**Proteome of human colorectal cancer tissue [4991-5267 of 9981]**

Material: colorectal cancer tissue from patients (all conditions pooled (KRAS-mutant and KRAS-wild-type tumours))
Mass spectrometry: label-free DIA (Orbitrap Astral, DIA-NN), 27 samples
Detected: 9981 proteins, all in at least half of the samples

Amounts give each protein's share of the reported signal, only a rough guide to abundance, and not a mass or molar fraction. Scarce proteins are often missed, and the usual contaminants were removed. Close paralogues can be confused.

RAB27B (Ras-related protein Rab-27B): 15 ppm; CPB2 (Carboxypeptidase B2): 15 ppm; LRP11 (Low-density lipoprotein receptor-related protein 11): 15 ppm, seen in 21 of 27; MAX (Protein max): 15 ppm; VTI1A (Vesicle transport through interaction with t-SNAREs homolog 1A): 15 ppm; CRTC3 (CREB-regulated transcription coactivator 3): 15 ppm; SNX30 (Sorting nexin-30): 15 ppm; MYO5A (Unconventional myosin-Va): 15 ppm; ATE1 (Arginyl-tRNA--protein transferase 1): 15 ppm; ST3GAL4 (CMP-N-acetylneuraminate-beta-galactosamide-alpha-2,3-sialyltransferase 4): 15 ppm; VEZF1 (Vascular endothelial zinc finger 1): 15 ppm; PTPN12 (Tyrosine-protein phosphatase non-receptor type 12): 15 ppm; GFM2 (Ribosome-releasing factor 2, mitochondrial): 15 ppm; LGALS2 (Galectin-2): 15 ppm, seen in 22 of 27; SURF6 (Surfeit locus protein 6): 15 ppm; GABPA (GA-binding protein alpha chain): 15 ppm; PPCDC (Phosphopantothenoylcysteine decarboxylase): 15 ppm; SLC11A2 (Natural resistance-associated macrophage protein 2): 15 ppm.
MOXD1 (DBH-like monooxygenase protein 1): 15 ppm; SRXN1 (Sulfiredoxin-1): 15 ppm; RPP40 (Ribonuclease P protein subunit p40): 15 ppm; XPC (DNA repair protein complementing XP-C cells): 15 ppm; AKAP8 (A-kinase anchor protein 8): 15 ppm; GLS2 (Glutaminase liver isoform, mitochondrial): 15 ppm, seen in 20 of 27; TBC1D22A (TBC1 domain family member 22A): 15 ppm; IRAG1 (Inositol 1,4,5-triphosphate receptor associated 1): 15 ppm; ZFTRAF1 (Zinc finger TRAF-type-containing protein 1): 15 ppm; EMC4 (ER membrane protein complex subunit 4): 15 ppm; UTP14A (U3 small nucleolar RNA-associated protein 14 homolog A): 15 ppm; KLHDC3 (Kelch domain-containing protein 3): 15 ppm; PLCG1 (1-phosphatidylinositol 4,5-bisphosphate phosphodiesterase gamma-1): 15 ppm; VAMP7 (Vesicle-associated membrane protein 7): 15 ppm; OSBPL3 (Oxysterol-binding protein-related protein 3): 15 ppm; BIRC6 (Dual E2 ubiquitin-conjugating enzyme/E3 ubiquitin-protein ligase BIRC6): 15 ppm; ZNRF2 (E3 ubiquitin-protein ligase ZNRF2): 15 ppm; CIAO3 (Cytosolic iron-sulfur assembly component 3): 15 ppm.
ARG1 (Arginase-1): 15 ppm; NRBF2 (Nuclear receptor-binding factor 2): 15 ppm; MMS19 (MMS19 nucleotide excision repair protein homolog): 15 ppm; ZFAND1 (AN1-type zinc finger protein 1): 15 ppm; COQ3 (Ubiquinone biosynthesis O-methyltransferase, mitochondrial): 15 ppm; HEATR5A (HEAT repeat-containing protein 5A): 15 ppm; ZMYND8 (MYND-type zinc finger-containing chromatin reader ZMYND8): 15 ppm; CLDN12 (Claudin-12): 15 ppm; CHMP7 (Charged multivesicular body protein 7): 15 ppm; PREX1 (Phosphatidylinositol 3,4,5-trisphosphate-dependent Rac exchanger 1 protein): 15 ppm; SMG7 (Nonsense-mediated mRNA decay factor SMG7): 15 ppm; COL16A1 (Collagen alpha-1(XVI) chain): 15 ppm; MCTP2 (Multiple C2 and transmembrane domain-containing protein 2): 15 ppm, seen in 26 of 27; IGF1 (Insulin-like growth factor 1): 15 ppm, seen in 21 of 27; ITSN1 (Intersectin-1): 15 ppm; PCID2 (PCI domain-containing protein 2): 15 ppm; HEXIM2 (Protein HEXIM2): 15 ppm, seen in 21 of 27; REPS2 (RalBP1-associated Eps domain-containing protein 2): 15 ppm.
AMDHD2 (N-acetylglucosamine-6-phosphate deacetylase): 15 ppm; PVR (Poliovirus receptor): 15 ppm; AP1S2 (AP-1 complex subunit sigma-2): 15 ppm; WIZ (Protein Wiz): 15 ppm; F8A1 (40-kDa huntingtin-associated protein): 14 ppm; MFN1 (Mitofusin-1): 14 ppm; NOC4L (Nucleolar complex protein 4 homolog): 14 ppm; VPS13A (Intermembrane lipid transfer protein VPS13A): 14 ppm; ZNF148 (Zinc finger protein 148): 14 ppm; PDLIM2 (PDZ and LIM domain protein 2): 14 ppm; TNRC18 (Trinucleotide repeat-containing gene 18 protein): 14 ppm; TERF2IP (Telomeric repeat-binding factor 2-interacting protein 1): 14 ppm; PF4 (Platelet factor 4): 14 ppm; MICU2 (Calcium uptake protein 2, mitochondrial): 14 ppm; DBR1 (Lariat debranching enzyme): 14 ppm; RANBP10 (Ran-binding protein 10): 14 ppm; SYTL2 (Synaptotagmin like 2): 14 ppm, seen in 26 of 27; MPHOSPH10 (U3 small nucleolar ribonucleoprotein protein MPP10): 14 ppm.
MAP2K4 (Dual specificity mitogen-activated protein kinase kinase 4): 14 ppm; GHDC (GH3 domain-containing protein): 14 ppm; BLOC1S4 (Biogenesis of lysosome-related organelles complex 1 subunit 4): 14 ppm; PHKB (Phosphorylase b kinase regulatory subunit beta): 14 ppm; TXNL4A (Thioredoxin-like protein 4A): 14 ppm; ZC3H7B (Zinc finger CCCH domain-containing protein 7B): 14 ppm; CNOT9 (CCR4-NOT transcription complex subunit 9): 14 ppm; DAGLB (Diacylglycerol lipase-beta): 14 ppm; TTC19 (Tetratricopeptide repeat protein 19, mitochondrial): 14 ppm; VPS33B (Vacuolar protein sorting-associated protein 33B): 14 ppm; PLEKHG3 (Pleckstrin homology domain-containing family G member 3): 14 ppm; RAB43 (Ras-related protein Rab-43): 14 ppm; SLC66A3 (Solute carrier family 66 member 3): 14 ppm; GRAMD4 (GRAM domain-containing protein 4): 14 ppm; RBM27 (RNA-binding protein 27): 14 ppm; EXOSC7 (Exosome complex component RRP42): 14 ppm; CDHR5 (Cadherin-related family member 5): 14 ppm; UBP1 (Upstream-binding protein 1): 14 ppm.
IGHV1-24 (Immunoglobulin heavy variable 1-24): 14 ppm, seen in 23 of 27; XIRP2 (Xin actin-binding repeat-containing protein 2): 14 ppm, seen in 24 of 27; ZC3HAV1L (Zinc finger CCCH-type antiviral protein 1-like): 14 ppm; SLC35A1 (CMP-sialic acid transporter): 14 ppm; THOC5 (THO complex subunit 5): 14 ppm; FOCAD (Focadhesin): 14 ppm; RAB28 (Ras-related protein Rab-28): 14 ppm; MTPAP (Poly(A) RNA polymerase, mitochondrial): 14 ppm; BRAP (BRCA1-associated protein): 14 ppm; NSUN4 (5-cytosine rRNA methyltransferase NSUN4): 14 ppm; PDGFRB (Platelet-derived growth factor receptor beta): 14 ppm; CAP2 (Adenylyl cyclase-associated protein 2): 14 ppm; TMEM176A (Transmembrane protein 176A): 14 ppm, seen in 26 of 27; IGFBP5 (Insulin-like growth factor-binding protein 5): 14 ppm; RAB11FIP4 (Rab11 family-interacting protein 4): 14 ppm; GGT1 (Glutathione hydrolase 1 proenzyme): 14 ppm; IFIT5 (Interferon-induced protein with tetratricopeptide repeats 5): 14 ppm; SLC12A9 (Solute carrier family 12 member 9): 14 ppm.
DHH (Desert hedgehog protein): 14 ppm; PNKD (Probable thioesterase PNKD): 14 ppm; TMEM38B (Trimeric intracellular cation channel type B): 14 ppm, seen in 26 of 27; SERPINB8 (Serpin B8): 14 ppm; GFER (FAD-linked sulfhydryl oxidase ALR): 14 ppm; MRTFB (Myocardin-related transcription factor B): 14 ppm; RFC3 (Replication factor C subunit 3): 14 ppm; DEF6 (Differentially expressed in FDCP 6 homolog): 14 ppm; IMP4 (U3 small nucleolar ribonucleoprotein protein IMP4): 14 ppm; WDR81 (WD repeat-containing protein 81): 14 ppm; CEBPB (CCAAT/enhancer-binding protein beta): 14 ppm; NUDT14 (Uridine diphosphate glucose pyrophosphatase NUDT14): 14 ppm; ENG (Endoglin): 14 ppm; SEPSECS (O-phosphoseryl-tRNA(Sec) selenium transferase): 14 ppm; VAT1L (Synaptic vesicle membrane protein VAT-1 homolog-like): 14 ppm; MRPS24 (Small ribosomal subunit protein uS3m): 14 ppm; IMPACT (Protein IMPACT): 14 ppm; POP1 (Ribonucleases P/MRP protein subunit POP1): 14 ppm.
ALPL (Alkaline phosphatase, tissue-nonspecific isozyme): 14 ppm; NCBP3 (Nuclear cap-binding protein subunit 3): 14 ppm; CCDC88B (Coiled-coil domain-containing protein 88B): 14 ppm; INTS13 (Integrator complex subunit 13): 14 ppm; OSBPL2 (Oxysterol-binding protein-related protein 2): 14 ppm; NIFK (MKI67 FHA domain-interacting nucleolar phosphoprotein): 14 ppm; WARS2 (Tryptophan--tRNA ligase, mitochondrial): 14 ppm; HIP1 (Huntingtin-interacting protein 1): 14 ppm; MFSD10 (Major facilitator superfamily domain-containing protein 10): 14 ppm; VCAM1 (Vascular cell adhesion protein 1): 14 ppm; RASA3 (Ras GTPase-activating protein 3): 14 ppm; MAPKAPK3 (MAP kinase-activated protein kinase 3): 14 ppm; EML1 (Echinoderm microtubule-associated protein-like 1): 14 ppm; ARR3 (Arrestin-C): 14 ppm; EPB42 (Protein 4.2): 14 ppm; ARFRP1 (ADP-ribosylation factor-related protein 1): 14 ppm; ARMC8 (Armadillo repeat-containing protein 8): 14 ppm; RAB11FIP1 (Rab11 family-interacting protein 1): 14 ppm.
DPY19L1 (Dpy-19 like C-mannosyltransferase 1): 14 ppm; ARMH3 (Armadillo-like helical domain-containing protein 3): 14 ppm; METTL13 (eEF1A lysine and N-terminal methyltransferase): 14 ppm; CRLF3 (Cytokine receptor-like factor 3): 14 ppm; LRRC1 (Leucine-rich repeat-containing protein 1): 14 ppm; AKAP8L (A-kinase anchor protein 8-like): 14 ppm; RBM19 (Probable RNA-binding protein 19): 14 ppm; WDR74 (WD repeat-containing protein 74): 14 ppm; IRAK1 (Interleukin-1 receptor-associated kinase 1): 14 ppm; USP11 (Ubiquitin carboxyl-terminal hydrolase 11): 14 ppm; CDK12 (Cyclin-dependent kinase 12): 14 ppm; CENPT (Centromere protein T): 14 ppm, seen in 26 of 27; MPHOSPH6 (M-phase phosphoprotein 6): 14 ppm; SLC9A1 (Sodium/hydrogen exchanger 1): 14 ppm; MLKL (Mixed lineage kinase domain-like protein): 14 ppm; SLC4A1AP (Kanadaptin): 14 ppm; CDX2 (Homeobox protein CDX-2): 14 ppm, seen in 26 of 27; CEBPZ (CCAAT/enhancer-binding protein zeta): 14 ppm.
TANK (TRAF family member-associated NF-kappa-B activator): 14 ppm; PIK3CA (Phosphatidylinositol 4,5-bisphosphate 3-kinase catalytic subunit alpha isoform): 14 ppm; INSL5 (Insulin-like peptide INSL5): 14 ppm, seen in 18 of 27; MVK (Mevalonate kinase): 14 ppm; B4GALT4 (Beta-1,4-galactosyltransferase 4): 14 ppm; ITGAL (Integrin alpha-L): 14 ppm; TFB1M (Dimethyladenosine transferase 1, mitochondrial): 14 ppm; TBK1 (Serine/threonine-protein kinase TBK1): 14 ppm; LPGAT1 (Acyl-CoA:lysophosphatidylglycerol acyltransferase 1): 14 ppm; TRAF5 (TNF receptor-associated factor 5): 14 ppm; RDH10 (Retinol dehydrogenase 10): 14 ppm; NEPRO (Nucleolus and neural progenitor protein): 14 ppm; DVL2 (Segment polarity protein dishevelled homolog DVL-2): 14 ppm; TBC1D1 (TBC1 domain family member 1): 14 ppm; CSNK1G2 (Casein kinase I isoform gamma-2): 14 ppm; ATP6AP2 (Renin receptor): 14 ppm; PDE3A (cGMP-inhibited 3',5'-cyclic phosphodiesterase 3A): 14 ppm; PRUNE2 (Protein prune homolog 2): 14 ppm.
CRABP2 (Cellular retinoic acid-binding protein 2): 14 ppm; ATM (Serine-protein kinase ATM): 14 ppm; TSC22D4 (TSC22 domain family protein 4): 14 ppm; SAP130 (Histone deacetylase complex subunit SAP130): 14 ppm; GPALPP1 (GPALPP motifs-containing protein 1): 14 ppm; ELMO2 (Engulfment and cell motility protein 2): 14 ppm; CTU1 (Cytoplasmic tRNA 2-thiolation protein 1): 14 ppm; PRMT3 (Protein arginine N-methyltransferase 3): 14 ppm; QPCTL (Glutaminyl-peptide cyclotransferase-like protein): 14 ppm; SRP19 (Signal recognition particle 19 kDa protein): 14 ppm; HOOK3 (Protein Hook homolog 3): 14 ppm; PPP6R2 (Serine/threonine-protein phosphatase 6 regulatory subunit 2): 14 ppm; TBC1D10B (TBC1 domain family member 10B): 14 ppm; USF2 (Upstream stimulatory factor 2): 14 ppm; HMG20A (High mobility group protein 20A): 14 ppm; TLE5 (TLE family member 5): 14 ppm; SLC26A3 (Chloride anion exchanger): 14 ppm, seen in 26 of 27; RAB3B (Ras-related protein Rab-3B): 14 ppm, seen in 26 of 27.
FASTKD2 (FAST kinase domain-containing protein 2, mitochondrial): 14 ppm; CCDC127 (Coiled-coil domain-containing protein 127): 14 ppm; FHIT (Bis(5'-adenosyl)-triphosphatase): 14 ppm; PITPNM1 (Membrane-associated phosphatidylinositol transfer protein 1): 14 ppm; SYNRG (Synergin gamma): 14 ppm; NAGLU (Alpha-N-acetylglucosaminidase): 14 ppm; PCMTD1 (Protein-L-isoaspartate O-methyltransferase domain-containing protein 1): 14 ppm; CREBBP (CREB-binding protein): 14 ppm; CCNY (Cyclin-Y): 14 ppm; PALM (Paralemmin-1): 14 ppm; SMPD4 (Sphingomyelin phosphodiesterase 4): 14 ppm; XRN1 (5'-3' exoribonuclease 1): 14 ppm; SUGP2 (SURP and G-patch domain-containing protein 2): 14 ppm; PI3 (Elafin): 14 ppm, seen in 26 of 27; RAB29 (Ras-related protein Rab-7L1): 14 ppm; POLR3C (DNA-directed RNA polymerase III subunit RPC3): 14 ppm; PTGDS (Prostaglandin-H2 D-isomerase): 14 ppm; PHYH (Phytanoyl-CoA dioxygenase, peroxisomal): 14 ppm.
CENPB (Major centromere autoantigen B): 14 ppm; RIOX1 (Ribosomal oxygenase 1): 14 ppm; TSR2 (Pre-rRNA-processing protein TSR2 homolog): 14 ppm; MTG2 (Mitochondrial ribosome-associated GTPase 2): 14 ppm; NRM (Nurim): 14 ppm; UEVLD (Ubiquitin-conjugating enzyme E2 variant 3): 14 ppm; CASD1 (N-acetylneuraminate (7)9-O-acetyltransferase): 14 ppm, seen in 25 of 27; PIK3R4 (Phosphoinositide 3-kinase regulatory subunit 4): 14 ppm; ZBTB7A (Zinc finger and BTB domain-containing protein 7A): 14 ppm; BCAS3 (BCAS3 microtubule associated cell migration factor): 14 ppm; DNA2 (DNA replication ATP-dependent helicase/nuclease DNA2): 14 ppm, seen in 23 of 27; FOXO1 (Forkhead box protein O1): 14 ppm; DDA1 (DET1- and DDB1-associated protein 1): 14 ppm; CD163L1 (Scavenger receptor cysteine-rich type 1 protein M160): 14 ppm; HLA-DMA (HLA class II histocompatibility antigen, DM alpha chain): 14 ppm; TIMM22 (Mitochondrial import inner membrane translocase subunit Tim22): 14 ppm; TMEM167B (Protein kish-B): 14 ppm, seen in 26 of 27; MORC2 (ATPase MORC2): 14 ppm.
HDAC3 (Histone deacetylase 3): 13 ppm; CHLSN (Protein cholesin): 13 ppm; HSPB8 (Heat shock protein beta-8): 13 ppm; LPIN1 (Phosphatidate phosphatase LPIN1): 13 ppm; ANKRD13A (Ankyrin repeat domain-containing protein 13A): 13 ppm; NCALD (Neurocalcin-delta): 13 ppm; C17orf75 (Protein Njmu-R1): 13 ppm; ANTXR1 (Anthrax toxin receptor 1): 13 ppm; COL5A3 (Collagen alpha-3(V) chain): 13 ppm; NMD3 (60S ribosomal export protein NMD3): 13 ppm; MAP3K7 (Mitogen-activated protein kinase kinase kinase 7): 13 ppm; TIMM23 (Mitochondrial import inner membrane translocase subunit Tim23): 13 ppm; RBM12B (RNA-binding protein 12B): 13 ppm; URM1 (Ubiquitin-related modifier 1): 13 ppm; VPS41 (Vacuolar protein sorting-associated protein 41 homolog): 13 ppm; POLR1E (DNA-directed RNA polymerase I subunit RPA49): 13 ppm; IGF2BP3 (Insulin-like growth factor 2 mRNA-binding protein 3): 13 ppm, seen in 25 of 27; DDX60 (Probable ATP-dependent RNA helicase DDX60): 13 ppm.
MICAL3 ([F-actin]-monooxygenase MICAL3): 13 ppm; DOCK9 (Dedicator of cytokinesis protein 9): 13 ppm; PEX14 (Peroxisomal membrane protein PEX14): 13 ppm; NCAPH (Condensin complex subunit 2): 13 ppm; CMPK2 (UMP-CMP kinase 2, mitochondrial): 13 ppm; CEP97 (Centrosomal protein of 97 kDa): 13 ppm; GAL (Galanin peptides): 13 ppm, seen in 25 of 27; HPF1 (Histone PARylation factor 1): 13 ppm; EXOC6B (Exocyst complex component 6B): 13 ppm; WDR46 (WD repeat-containing protein 46): 13 ppm; TRIM32 (E3 ubiquitin-protein ligase TRIM32): 13 ppm; USF1 (Upstream stimulatory factor 1): 13 ppm; TMED3 (Transmembrane emp24 domain-containing protein 3): 13 ppm; RALBP1 (RalA-binding protein 1): 13 ppm; MYCBP2 (E3 ubiquitin-protein ligase MYCBP2): 13 ppm; RWDD4 (RWD domain-containing protein 4): 13 ppm; PIR (Pirin): 13 ppm; JAK1 (Tyrosine-protein kinase JAK1): 13 ppm.
HSPA12A (Heat shock 70 kDa protein 12A): 13 ppm; THTPA (Thiamine-triphosphatase): 13 ppm; NEBL (Nebulette): 13 ppm; CYP4F2 (Cytochrome P450 4F2): 13 ppm, seen in 25 of 27; CA3 (Carbonic anhydrase 3): 13 ppm; SELENOP (Selenoprotein P): 13 ppm; HSPA12B (Heat shock 70 kDa protein 12B): 13 ppm.